## Sus scrofa ERGIC1 (Endoplasmic reticulum-Golgi intermediate compartment protein)

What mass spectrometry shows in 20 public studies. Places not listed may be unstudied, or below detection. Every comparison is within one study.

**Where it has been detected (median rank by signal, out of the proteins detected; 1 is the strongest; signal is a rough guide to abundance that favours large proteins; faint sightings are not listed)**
* anterior pituitary cells; #680 of 6400 (1 study)
* stomach fundus; #670 of 2400 (1 study)
* ileum; #800 of 3300 (1 study)
* pancreas; #1100 of 6500 (2 studies, 560 to 1700)
* granulosa cells; #940 of 3700 (2 studies, 230 to 1700)
* proximal colon; #1000 of 3500 (1 study)
* endometrium; #1300 of 5100 (1 study)
* pancreatic ductal organoids; #1600 of 8300 (1 study)
* stomach pylorus; #1000 of 3000 (1 study)
* lung; #1500 of 6100 (1 study)
* vocal fold; #750 of 1600 (1 study)
* distal colon; #1100 of 3200 (1 study)
* duodenum; #1200 of 3500 (1 study)
* cecum; #1200 of 3500 (1 study)
* lung; #1200 of 2800 (2 studies, 540 to 1900)
* liver; #1900 of 5600 (1 study)
* caudate nucleus; #1800 of 5100 (1 study)
* artery; #1200 of 2100 (1 study)
* right ventricle; #2000 of 5000 (1 study)
* left atrium; #2100 of 5200 (1 study)
* lung lower lobe; #1700 of 3200 (1 study)
* skeletal muscle; #1700 of 3000 (1 study)
* jejunum; #1900 of 3500 (1 study)
* lung upper lobe; #1700 of 2900 (1 study)
* longissimus dorsi muscle; #2400 of 5100 (1 study)
* right atrium; #2400 of 5200 (1 study)
* left ventricle; #2400 of 5000 (1 study)
* cerebral cortex; #2400 of 4600 (1 study)

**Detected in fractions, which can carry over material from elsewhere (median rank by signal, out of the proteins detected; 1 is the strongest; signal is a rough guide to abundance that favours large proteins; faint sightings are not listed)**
* gastric parietal cells, stimulation-associated vesicles; #250 of 2400 (1 study)
* gastric parietal cells, tubulovesicles; #440 of 2400 (1 study)